kin-3 – Casein kinase II subunit alpha, Caenorhabditis elegans

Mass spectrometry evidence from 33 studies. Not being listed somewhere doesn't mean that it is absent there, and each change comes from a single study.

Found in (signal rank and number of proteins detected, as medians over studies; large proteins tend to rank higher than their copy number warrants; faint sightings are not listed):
• embryo | #320 of 1900 (1 study)
• young adult | #580 of 4900 (3 studies, 490 to 1800)
• larva | #560 of 3300 (1 study)
• whole animal | #720 of 4300 (5 studies, 350 to 820)
• whole body | #800 of 4900 (10 studies, middle half 630 to 1000)
• dauer larva | #640 of 3100 (1 study)
• gonad | #580 of 2500 (1 study)
• whole organism | #860 of 4100 (6 studies, 560 to 1200)
• L4 larva | #900 of 3800 (2 studies, 630 to 1200)
• gravid adult | #920 of 3400 (1 study)
• whole worm | #610 of 1400 (1 study)
• adult worm | #740 of 2100 (1 study)
• intestine | #860 of 2100 (1 study)

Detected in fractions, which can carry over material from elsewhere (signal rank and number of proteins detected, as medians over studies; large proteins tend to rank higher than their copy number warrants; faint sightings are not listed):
• whole animal, insoluble fraction | #340 of 3900 (1 study)
• whole animal, polysomes | #600 of 2900 (1 study)
• L4 larva, mitochondria | #1000 of 5900 (1 study)
• whole-animal lysate, soluble fraction | #940 of 4000 (1 study)
• whole-animal lysate, insoluble fraction | #800 of 2700 (1 study)

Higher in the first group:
• insoluble fraction of lysate from non-synchronized hsp-17 deletion Caenorhabditis elegans heated at 37 °C; added Hsp16.2 vs no added chaperone: 3.5-fold (n=4)
• whole adult C. elegans worms; day 15 vs day 1 of adulthood, wild type: 1.8-fold (n=4)

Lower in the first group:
• whole adult C. elegans worms; day 5 vs day 1 of adulthood, wild type: 2-fold (n=4)

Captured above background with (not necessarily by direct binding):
• anti-GFP pull-downs from embryo extracts of C. elegans expressing SNA-2::GFP; SNA-2::GFP pull-down vs control beads: quantified only in SNA-2 GFP IP (n=4)
• anti-GFP pull-downs from embryo extracts of C. elegans expressing SNA-2::GFP and auxin-degron-tagged SNA-3; SNA-2::GFP pull-down vs control beads, DMSO-treated embryos: quantified only in DMSO GFP IP (n=3)
• anti-GFP pull-downs from embryo extracts of C. elegans expressing SNA-2::GFP and auxin-degron-tagged SNA-3; SNA-2::GFP pull-down vs control beads, 5-Ph-IAA-AM-treated embryos: quantified only in auxin GFP IP (n=3)

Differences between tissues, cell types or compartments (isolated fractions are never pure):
• Caenorhabditis elegans; gonad vs intestine, single-worm tissue: 1.7-fold higher (n=6)
• Caenorhabditis elegans; gonad vs intestine, tissue pooled from five worms: 1.5-fold higher (n=4)
• Caenorhabditis elegans; gonad vs intestine: 4.8-fold higher (n=3)